Tb927.11.16730 dihydrolipoyl dehydrogenase, Trypanosoma brucei

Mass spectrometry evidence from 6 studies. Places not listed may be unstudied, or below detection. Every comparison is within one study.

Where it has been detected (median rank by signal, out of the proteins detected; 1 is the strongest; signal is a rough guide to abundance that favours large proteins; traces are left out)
cultured cells  rank 150 of 3700 (4 studies, 71 to 400)
bloodstream form  rank 330 of 3900 (1 study)

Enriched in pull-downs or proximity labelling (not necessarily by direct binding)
anti-GFP pull-downs from procyclic-form Trypanosoma brucei brucei cells | eYFP-MVP1 pull-down vs untagged parental control, Triton X-100 low salt | 3.5x (n=3)